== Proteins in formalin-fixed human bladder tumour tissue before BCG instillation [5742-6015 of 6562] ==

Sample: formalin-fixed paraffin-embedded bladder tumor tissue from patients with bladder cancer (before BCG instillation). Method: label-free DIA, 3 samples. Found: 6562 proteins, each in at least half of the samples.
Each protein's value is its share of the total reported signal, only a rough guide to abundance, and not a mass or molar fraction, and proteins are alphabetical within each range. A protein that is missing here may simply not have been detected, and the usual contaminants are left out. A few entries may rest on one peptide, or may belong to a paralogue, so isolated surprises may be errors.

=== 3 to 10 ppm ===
gene	protein
ABHD4	(Lyso)-N-acylphosphatidylethanolamine lipase
ACE	Angiotensin-converting enzyme
ADO	2-aminoethanethiol dioxygenase
AFMID	Kynurenine formamidase
AHSP	Alpha-hemoglobin-stabilizing protein
AKAP10	A-kinase anchor protein 10, mitochondrial
AKAP13	A-kinase anchor protein 13
ALOX15B	Polyunsaturated fatty acid lipoxygenase ALOX15B
AQP3	Aquaporin-3
ARHGAP8	Rho GTPase-activating protein 8
ARK2N	Protein ARK2N
ARMH3	Armadillo-like helical domain-containing protein 3
ARPP19	cAMP-regulated phosphoprotein 19
ATP11B	Phospholipid-transporting ATPase IF
ATRX	Transcriptional regulator ATRX
BCAT1	Branched-chain-amino-acid aminotransferase, cytosolic
BCL9L	B-cell CLL/lymphoma 9-like protein
BNIP3L	BCL2/adenovirus E1B 19 kDa protein-interacting protein 3-like
BNIP5	Protein BNIP5
BOLA1	BolA-like protein 1
BSDC1	BSD domain-containing protein 1
C19orf47	Uncharacterized protein C19orf47
C2CD2	C2 domain-containing protein 2
C3orf38	Uncharacterized protein C3orf38
C5orf22	UPF0489 protein C5orf22
CARNMT1	Carnosine N-methyltransferase
CCDC50	Coiled-coil domain-containing protein 50
CD109	CD109 antigen
CD163L1	Scavenger receptor cysteine-rich type 1 protein M160
CD180	CD180 antigen
CD209	CD209 antigen
CD5	T-cell surface glycoprotein CD5
CDC42SE2	CDC42 small effector protein 2
CDH3	Cadherin-3
CDS2	Phosphatidate cytidylyltransferase 2
CERS4	Ceramide synthase 4
CGAS	Cyclic GMP-AMP synthase
CHAF1B	Chromatin assembly factor 1 subunit B
CHCHD5	Coiled-coil-helix-coiled-coil-helix domain-containing protein 5
CHCHD7	Coiled-coil-helix-coiled-coil-helix domain-containing protein 7
CHD3	Chromodomain-helicase-DNA-binding protein 3
CLEC4G	C-type lectin domain family 4 member G
CLN6	Ceroid-lipofuscinosis neuronal protein 6
CMIP	C-Maf-inducing protein
CNKSR1	Connector enhancer of kinase suppressor of ras 1
COX15	Heme A synthase COX15
CPTP	Ceramide-1-phosphate transfer protein
CPZ	Carboxypeptidase Z
CRADD	Death domain-containing protein CRADD
CRIPT	Cysteine-rich PDZ-binding protein
CRTC3	CREB-regulated transcription coactivator 3
CUX1	Protein CASP
CXXC1	CXXC-type zinc finger protein 1
CYB561	Transmembrane ascorbate-dependent reductase CYB561
CYLD	Ubiquitin carboxyl-terminal hydrolase CYLD
CYP7B1	Cytochrome P450 7B1
DAPP1	Dual adapter for phosphotyrosine and 3-phosphotyrosine and 3-phosphoinositide
DCAF11	DDB1- and CUL4-associated factor 11
DCP1A	mRNA-decapping enzyme 1A
DESI1	Desumoylating isopeptidase 1
DFFB	DNA fragmentation factor subunit beta
DICER1	Endoribonuclease Dicer
DMD	Dystrophin
DNASE1L1	Deoxyribonuclease-1-like 1
DPH1	2-(3-amino-3-carboxypropyl)histidine synthase subunit 1
DPYSL4	Dihydropyrimidinase-related protein 4
DUS1L	tRNA-dihydrouridine(16/17) synthase [NAD(P)(+)]-like
DUS2	tRNA-dihydrouridine(20) synthase [NAD(P)+]-like
DYRK1A	Dual specificity tyrosine-phosphorylation-regulated kinase 1A
EHMT2	Histone-lysine N-methyltransferase EHMT2
EIF1AD	Probable RNA-binding protein EIF1AD
ELN	Elastin
ELOVL7	Very long chain fatty acid elongase 7
EPB41L5	Band 4.1-like protein 5
EPHX3	Epoxide hydrolase 3
EPS8L3	Epidermal growth factor receptor kinase substrate 8-like protein 3
ERCC4	DNA repair endonuclease XPF
ERCC6L	DNA excision repair protein ERCC-6-like
F10	Coagulation factor X
FAIM	Fas apoptotic inhibitory molecule 1
FAM118B	Protein FAM118B
FAM25A/FAM25C/FAM25G	Protein FAM25A
FAM3D	Protein FAM3D
FAM83G	Protein FAM83G
FBXW11/BTRC	F-box/WD repeat-containing protein 11
FCN1	Ficolin-1
FES	Tyrosine-protein kinase Fes/Fps
FNBP4	Formin-binding protein 4
FNDC3B	Fibronectin type III domain-containing protein 3B
FOSL2	Fos-related antigen 2
FRK	Tyrosine-protein kinase FRK
FURIN	Furin
FXYD1	Phospholemman
GBP6	Guanylate-binding protein 6
GDAP1	Ganglioside-induced differentiation-associated protein 1
GGT7	Glutathione hydrolase 7
GINS1	DNA replication complex GINS protein PSF1
GPALPP1	GPALPP motifs-containing protein 1
GREM1	Gremlin-1
GRHL2	Grainyhead-like protein 2 homolog
GTF2H4	General transcription factor IIH subunit 4
GTPBP10	GTP-binding protein 10
GZMA	Granzyme A
H1-1	Histone H1.1
H1-3	Histone H1.3
HACL1	2-hydroxyacyl-CoA lyase 1
HBS1L	HBS1-like protein
HMGN5	High mobility group nucleosome-binding domain-containing protein 5
HOMER3	Homer protein homolog 3
HPS6	BLOC-2 complex member HPS6
HSCB	Iron-sulfur cluster co-chaperone protein HscB
HSD17B1	17-beta-hydroxysteroid dehydrogenase type 1
IGHV1-69	Immunoglobulin heavy variable 1-69
IGKV6D-21/IGKV6D-41	Immunoglobulin kappa variable 6D-21
IGLV2-8	Immunoglobulin lambda variable 2-8
IGLV3-27	Immunoglobulin lambda variable 3-27
IGLV4-69	Immunoglobulin lambda variable 4-69
IGSF3	Immunoglobulin superfamily member 3
INA	Alpha-internexin
INTS2	Integrator complex subunit 2
IPO11	Importin-11
IRAK1	Interleukin-1 receptor-associated kinase 1
JAK1	Tyrosine-protein kinase JAK1
KCTD21	BTB/POZ domain-containing protein KCTD21
KLHDC4	Kelch domain-containing protein 4
KLHDC7B	Kelch domain-containing protein 7B
KLK14	Kallikrein-14
LAMA3	Laminin subunit alpha-3
LDAF1	Lipid droplet assembly factor 1
LRRC14	Leucine-rich repeat-containing protein 14
LUZP1	Leucine zipper protein 1
MAP3K20	Mitogen-activated protein kinase kinase kinase 20
MASTL	Serine/threonine-protein kinase greatwall
MED21	Mediator of RNA polymerase II transcription subunit 21
MED22	Mediator of RNA polymerase II transcription subunit 22
MED23	Mediator of RNA polymerase II transcription subunit 23
MEF2D	Myocyte-specific enhancer factor 2D
MEN1	Menin
METTL5	rRNA N(6)-adenosine-methyltransferase METTL5
MGAM/MGAM2	Maltase-glucoamylase
MICU1	Calcium uptake protein 1, mitochondrial
MICU2	Calcium uptake protein 2, mitochondrial
MISP	Mitotic interactor and substrate of PLK1
MORC3	MORC family CW-type zinc finger protein 3
MORF4L1	Mortality factor 4-like protein 1
MPRIP	Myosin phosphatase Rho-interacting protein
MRPL33	Large ribosomal subunit protein bL33m
MRPL51	Large ribosomal subunit protein mL51
MSH3	DNA mismatch repair protein Msh3
MTPAP	Poly(A) RNA polymerase, mitochondrial
NF2	Merlin
NIPBL	Nipped-B-like protein
NLN	Neurolysin, mitochondrial
NOA1	Nitric oxide-associated protein 1
NUDT15	Nucleotide triphosphate diphosphatase NUDT15
NUDT9	ADP-ribose pyrophosphatase, mitochondrial
OXSM	3-oxoacyl-[acyl-carrier-protein] synthase, mitochondrial
PDGFRB	Platelet-derived growth factor receptor beta
PEX1	Peroxisomal ATPase PEX1
PHACTR4	Phosphatase and actin regulator 4
PHYHD1	Phytanoyl-CoA dioxygenase domain-containing protein 1
PI4KA	Phosphatidylinositol 4-kinase alpha
PIAS1/PIAS2	E3 SUMO-protein ligase PIAS1
PIGBOS1	Protein PIGBOS1
PIGM	GPI alpha-1,4-mannosyltransferase I, catalytic subunit
PLXNA1	Plexin-A1
PLXNB1	Plexin-B1
PNPLA8	Calcium-independent phospholipase A2-gamma
POGK	Pogo transposable element with KRAB domain
POLB	DNA polymerase beta
POLR1A	DNA-directed RNA polymerase I subunit RPA1
POMGNT1	Protein O-linked-mannose beta-1,2-N-acetylglucosaminyltransferase 1
PPAN	Suppressor of SWI4 1 homolog
PPARG	Peroxisome proliferator-activated receptor gamma
PPFIBP1	Liprin-beta-1
PPP1R9B	Neurabin-2
PPP2R2D	Serine/threonine-protein phosphatase 2A 55 kDa regulatory subunit B delta isoform
PREPL	Prolyl endopeptidase-like
PRKG1	cGMP-dependent protein kinase 1
PRKRIP1	PRKR-interacting protein 1
PRPH	Peripherin
PTRH1	Peptidyl-tRNA hydrolase
PUSL1	tRNA pseudouridine synthase-like 1
RAB11FIP2	Rab11 family-interacting protein 2
RAB38	Ras-related protein Rab-38
RBBP8NL	RBBP8 N-terminal-like protein
RBCK1	RanBP-type and C3HC4-type zinc finger-containing protein 1
RBM28	RNA-binding protein 28
RBM7	RNA-binding protein 7
RCC1L	RCC1-like G exchanging factor-like protein
RCCD1	RCC1 domain-containing protein 1
RGS10	Regulator of G-protein signaling 10
RHBDD3	Rhomboid domain-containing protein 3
RIOK1	Serine/threonine-protein kinase RIO1
RIOK2	Serine/threonine-protein kinase RIO2
RIPK4	Receptor-interacting serine/threonine-protein kinase 4
RRP8	Ribosomal RNA-processing protein 8
RTF2	Replication termination factor 2
RUFY3	Protein RUFY3
RUNDC1	RUN domain-containing protein 1
SAP130	Histone deacetylase complex subunit SAP130
SAP30	Histone deacetylase complex subunit SAP30
SCAF11	Protein SCAF11
SCAMP1	Secretory carrier-associated membrane protein 1
SCAP	Sterol regulatory element-binding protein cleavage-activating protein
SCMH1	Polycomb protein SCMH1
SEMA3C	Semaphorin-3C
SEPTIN6	Septin-6
SERPINB13	Serpin B13
SERPINE1	Plasminogen activator inhibitor 1
SFT2D2	Vesicle transport protein SFT2B
SHTN1	Shootin-1
SIGLEC1	Sialoadhesin
SIPA1L3	Signal-induced proliferation-associated 1-like protein 3
SIRPA	Tyrosine-protein phosphatase non-receptor type substrate 1
SIRT5	NAD-dependent protein deacylase sirtuin-5, mitochondrial
SLC12A7	Solute carrier family 12 member 7
SLC27A1	Long-chain fatty acid transport protein 1
SLC38A1	Sodium-coupled neutral amino acid symporter 1
SLC39A7	Zinc transporter SLC39A7
SLC4A7	Sodium bicarbonate cotransporter 3
SLITRK5/SLITRK6	SLIT and NTRK-like protein 5
SLPI	Antileukoproteinase
SMIM26	Small integral membrane protein 26
SORBS3	Vinexin
SPATS2	Spermatogenesis-associated serine-rich protein 2
SPTLC3	Serine palmitoyltransferase 3
SRBD1	S1 RNA-binding domain-containing protein 1
STARD3	StAR-related lipid transfer protein 3
STARD3NL	STARD3 N-terminal-like protein
STEEP1	STING ER exit protein
STK38L	Serine/threonine-protein kinase 38-like
STXBP5	Syntaxin-binding protein 5
SUGP1	SURP and G-patch domain-containing protein 1
SUGP2	SURP and G-patch domain-containing protein 2
SULT1A3/SULT1A4	Sulfotransferase 1A3
TAF4	Transcription initiation factor TFIID subunit 4
TAF8	Transcription initiation factor TFIID subunit 8
TAOK2	Serine/threonine-protein kinase TAO2
TASOR	Protein TASOR
TBC1D10A	TBC1 domain family member 10A
TDRD7	Tudor domain-containing protein 7
TEFM	Transcription elongation factor, mitochondrial
TESC	Calcineurin B homologous protein 3
THBS2	Thrombospondin-2
THOC5	THO complex subunit 5
TMED8	Protein TMED8
TMEM222	Transmembrane protein 222
TMEM259	Membralin
TNFRSF21	Tumor necrosis factor receptor superfamily member 21
TOE1	Target of EGR1 protein 1
TOX3	TOX high mobility group box family member 3
TPD52L1	Tumor protein D53
TRIM33	E3 ubiquitin-protein ligase TRIM33
TRNAU1AP	tRNA selenocysteine 1-associated protein 1
TSPAN6	Tetraspanin-6
TTC39B	Tetratricopeptide repeat protein 39B
TTC5	Tetratricopeptide repeat protein 5
TTK	Dual specificity protein kinase TTK
TUFT1	Tuftelin
TUSC3	Dolichyl-diphosphooligosaccharide--protein glycosyltransferase subunit TUSC3
TXNDC15	Thioredoxin domain-containing protein 15
UBR7	Putative E3 ubiquitin-protein ligase UBR7
UHRF2	E3 ubiquitin-protein ligase UHRF2
UTP18	U3 small nucleolar RNA-associated protein 18 homolog
VPS50	Syndetin
WDR4	tRNA (guanine-N(7)-)-methyltransferase non-catalytic subunit WDR4
WDR48	WD repeat-containing protein 48
WIZ	Protein Wiz
XPNPEP2	Xaa-Pro aminopeptidase 2
ZCRB1	Zinc finger CCHC-type and RNA-binding motif-containing protein 1
ZFY/ZFX	Zinc finger Y-chromosomal protein
ZNF346	Zinc finger protein 346
ZNF384	Zinc finger protein 384